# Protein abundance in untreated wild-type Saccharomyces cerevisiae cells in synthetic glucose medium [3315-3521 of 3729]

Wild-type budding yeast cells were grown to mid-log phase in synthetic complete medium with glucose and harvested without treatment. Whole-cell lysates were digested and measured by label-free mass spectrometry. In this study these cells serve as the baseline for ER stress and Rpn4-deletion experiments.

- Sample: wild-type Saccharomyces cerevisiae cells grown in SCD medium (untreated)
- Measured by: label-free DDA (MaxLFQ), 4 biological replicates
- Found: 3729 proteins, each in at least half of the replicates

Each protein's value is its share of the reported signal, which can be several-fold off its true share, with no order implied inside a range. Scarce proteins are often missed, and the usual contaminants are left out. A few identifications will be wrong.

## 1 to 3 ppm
gene	name
ACE2	Metallothionein expression activator
AEP2	ATPase expression protein 2, mitochondrial
AHC2	ADA histone acetyltransferase complex component 2
AIM23	Altered inheritance of mitochondria protein 23, mitochondrial
AIM4	Altered inheritance of mitochondria protein 4
AIR1	Protein AIR1
ALG14	UDP-N-acetylglucosamine transferase subunit ALG14
APJ1	J domain-containing protein APJ1
APQ12	Nuclear membrane organization protein APQ12
AQR1	Probable transporter AQR1
ASI3	Probable ERAD-associated E3 ubiquitin-protein ligase ASI1
ATG11	Autophagy-related protein 11
ATG19	Autophagy-related protein 19
ATG38	PtdIns3K complex I subunit atg38
ATP23	Mitochondrial inner membrane protease ATP23
ATX1	Copper chaperone ATX1
BCH2	Protein BCH2
BRR1	Pre-mRNA-splicing factor BRR1
BUD13	Pre-mRNA-splicing factor CWC26
CBF2	Centromere DNA-binding protein complex CBF3 subunit A
CDC4	Cell division control protein 4
CDC40	Pre-mRNA-processing factor 17
CEF1	Pre-mRNA-splicing factor CEF1
CEP3	Centromere DNA-binding protein complex CBF3 subunit B
CFD1	Cytosolic Fe-S cluster assembly factor CFD1
CGR1	rRNA-processing protein CGR1
CHK1	Serine/threonine-protein kinase CHK1
CIN2	Tubulin-specific chaperone C
CLB2	G2/mitotic-specific cyclin-2
COS9	Protein COS9
COX23	Cytochrome c oxidase-assembly factor COX23, mitochondrial
CRM2	Homeostatic regulator of DAG
CSE2	Mediator of RNA polymerase II transcription subunit 9
CSM3	Chromosome segregation in meiosis protein 3
CUE2	Endonuclease CUE2
CWC22	Pre-mRNA-splicing factor CWC22
CYB2	L-lactate dehydrogenase (cytochrome)
CYC2	Cytochrome c mitochondrial import factor CYC2
DCK1	DOCK-like protein 1
ECI1	3,2-trans-enoyl-CoA isomerase
ECM30	Protein ECM30
ECM38	Glutathione hydrolase proenzyme
EFM3	Protein-lysine N-methyltransferase EFM3
ELG1	Telomere length regulation protein ELG1
EMI1	Early meiotic induction protein 1
EMP46	Protein EMP46
EOS1	N-glycosylation protein EOS1
ESA1	Histone acetyltransferase ESA1
FAR11	Factor arrest protein 11
FMP46	Putative redox protein FMP46, mitochondrial
FMS1	Polyamine oxidase FMS1
FUB1	Silencing boundary-establishment protein FUB1
FYV6	Protein FYV6
FYV8	Protein FYV8
GCN2	eIF-2-alpha kinase GCN2
GDS1	Protein GDS1
GEP3	Genetic interactor of prohibitins 3, mitochondrial
GID7	GID complex subunit 7
GIS4	Protein GIS4
GYP8	GTPase-activating protein GYP8
HAL9	Halotolerance protein 9
HAP5	Transcriptional activator HAP5
HER2	Glutamyl-tRNA(Gln) amidotransferase subunit A, mitochondrial
HIR3	Histone transcription regulator 3
HOS2	Probable histone deacetylase HOS2
HSH49	Protein HSH49
HST1	NAD-dependent protein deacetylase HST1
ICE2	Protein ICE2
IML1	Vacuolar membrane-associated protein IML1
INP51	Phosphatidylinositol 4,5-bisphosphate 5-phosphatase INP51
INP52	Polyphosphatidylinositol phosphatase INP52
IPT1	Inositolphosphotransferase 1
IRA2	Inhibitory regulator protein IRA2
ISA1	Iron-sulfur assembly protein 1
IST3	U2 snRNP component IST3
IZH2	ADIPOR-like receptor IZH2
JJJ1	J protein JJJ1
KTI11	Diphthamide biosynthesis protein 3
LAM1	Membrane-anchored lipid-binding protein LAM1
LAS1	Protein LAS1
LAS21	GPI ethanolamine phosphate transferase 2
LCB5	Sphingoid long chain base kinase 5
LDO16	Lipid droplet organization protein LDO16
LEU3	Regulatory protein LEU3
LOT5	Protein LOT5
MAG2	E3 ubiquitin-protein ligase MAG2
MEF2	Ribosome-releasing factor 2, mitochondrial
MET31	Transcriptional regulator MET31
MFB1	Mitochondrial F-box protein MFB1
MGA2	Protein MGA2
MGS1	DNA-dependent ATPase MGS1
MHF1	Inner kinetochore subunit MHF1
MHF2	Inner kinetochore subunit MHF2
MHO1	MEMO1 family protein MHO1
MIG1	Regulatory protein MIG1
MKS1	Negative regulator of RAS-cAMP pathway
MMS1	E3 ubiquitin-protein ligase linker protein MMS1
MPE1	Protein MPE1
MPT5	Suppressor protein MPT5
MRP10	Small ribosomal subunit protein mS37
MRP2	Small ribosomal subunit protein uS14m
MRPL31	Large ribosomal subunit protein mL60
MRX3	MIOREX complex component 3
MSB1	Morphogenesis-related protein MSB1
MSC2	Probable zinc transporter MSC2
MSE1	Glutamate--tRNA ligase, mitochondrial
MSH1	DNA mismatch repair protein MSH1, mitochondrial
MSH3	DNA mismatch repair protein MSH3
MSM1	Methionine--tRNA ligase, mitochondrial
MTM1	Mitochondrial carrier protein MTM1
MUD1	U1 small nuclear ribonucleoprotein A
NTC20	Pre-mRNA-splicing factor NTC20
NUP42	Nucleoporin NUP42
OCA5	Oxidant-induced cell-cycle arrest protein 5
OMA1	Mitochondrial metalloendopeptidase OMA1
OPY1	Pleckstrin homology domain protein OPY1
ORC1	Origin recognition complex subunit 1
OXR1	Oxidation resistance protein 1
PCL6	PHO85 cyclin-6
PDH1	Probable 2-methylcitrate dehydratase
PET100	Protein PET100, mitochondrial
PET127	Putative mitochondrial translation system component PET127
PEX6	Peroxisomal ATPase PEX6
PEX8	Peroxisomal biogenesis factor 8
PMC1	Calcium-transporting ATPase 2
PNT1	Pentamidine resistance factor, mitochondrial
PPG1	Serine/threonine-protein phosphatase PP2A-like PPG1
PRP2	Pre-mRNA-splicing factor ATP-dependent RNA helicase-like protein PRP2
PRP22	Pre-mRNA-splicing factor ATP-dependent RNA helicase PRP22
PRP3	U4/U6 small nuclear ribonucleoprotein PRP3
PRP31	Pre-mRNA-processing factor 31
PSR2	Probable phosphatase PSR2
PTP1	Tyrosine-protein phosphatase 1
PTP3	Tyrosine-protein phosphatase 3
RAD10	DNA repair protein RAD10
RAD53	Serine/threonine-protein kinase RAD53
RCN1	Calcipressin-like protein
REX3	RNA exonuclease 3
RGC1	Regulator of the glycerol channel 1
RIB7	2,5-diamino-6-ribosylamino-4(3H)-pyrimidinone 5'-phosphate reductase
RIT1	tRNA A64-2'-O-ribosylphosphate transferase
RTK1	Probable serine/threonine-protein kinase RTK1
RTP1	RNA polymerase II assembly factor RTP1
RTT101	Cullin-8
RTT109	Histone acetyltransferase RTT109
SHG1	COMPASS component SHG1
SIP3	Membrane-anchored lipid-binding protein SIP3
SKN1	Beta-glucan synthesis-associated protein SKN1
SLM2	Phosphatidylinositol 4,5-bisphosphate-binding protein SLM2
SLN1	Osmosensing histidine protein kinase SLN1
SMC2	Structural maintenance of chromosomes protein 2
SNA4	Protein SNA4
SNF5	SWI/SNF chromatin-remodeling complex subunit SNF5
SNN1	Biogenesis of lysosome-related organelles complex 1 subunit SNN1
SNP1	U1 small nuclear ribonucleoprotein 70 kDa homolog
SNT1	Probable DNA-binding protein SNT1
SNU66	66 kDa U4/U6.U5 small nuclear ribonucleoprotein component
SPP41	Protein SPP41
SPT20	SAGA complex subunit SPT20
SSA3	Heat shock protein SSA3
SSK1	Osmolarity two-component system protein SSK1
STE13	Dipeptidyl aminopeptidase A
STU1	Protein STU1
SUV3	ATP-dependent RNA helicase SUV3, mitochondrial
SWC7	SWR1-complex protein 7
SWS2	Small ribosomal subunit protein uS13m
SWT1	Transcriptional protein SWT1
TDA9	Probable transcription factor TDA9
TEL2	Telomere length regulation protein TEL2
TFC3	Transcription factor tau 138 kDa subunit
TGL4	Triacylglycerol lipase 4
TMA23	Protein TMA23
TMN2	Transmembrane 9 superfamily member 2
TOF1	Topoisomerase 1-associated factor 1
TRS20	Trafficking protein particle complex subunit 20
UBC5	Ubiquitin-conjugating enzyme E2-16 kDa
UBX3	UBX domain-containing protein 3
ULP1	Ubiquitin-like-specific protease 1
VFA1	VPS4-associated protein 1
VHR1	Transcription factor VHR1
VPS15	Serine/threonine-protein kinase VPS15
VPS20	Vacuolar protein sorting-associated protein 20
VPS25	Vacuolar protein-sorting-associated protein 25
VPS34	Phosphatidylinositol 3-kinase VPS34
VPS62	Vacuolar protein sorting-associated protein 62
VPS64	Vacuolar protein sorting-associated protein 64
YBL086C	Uncharacterized protein YBL086C
YBR197C	Uncharacterized protein YBR197C
YBR238C	RNA-binding protein RMD9-like, mitochondrial
YEL043W	Uncharacterized protein YEL043W
YER137C	Uncharacterized protein YEL137C
YFR045W	Uncharacterized mitochondrial carrier YFR045W
YHC1	U1 small nuclear ribonucleoprotein C
YHR202W	Uncharacterized protein YHR202W
YLR001C	FAS1 domain-containing protein YLR001C
YLR326W	Uncharacterized membrane protein YLR326W
YMR265C	Uncharacterized protein YMR265C
YNL011C	Uncharacterized protein YNL011C
YNL058C	Vacuolar membrane protein YNL058C
YOR022C	Probable phospholipase YOR022C, mitochondrial
YOR097C	Uncharacterized protein YOR097C
YPL150W	Putative serine/threonine-protein kinase YPL150W
YPT11	GTP-binding protein YPT11
YPT35	Endosomal/vacuolar adapter protein YPT35
YSC84	Protein YSC84
YSF3	RDS3 complex subunit 10
ZRG17	Protein ZRG17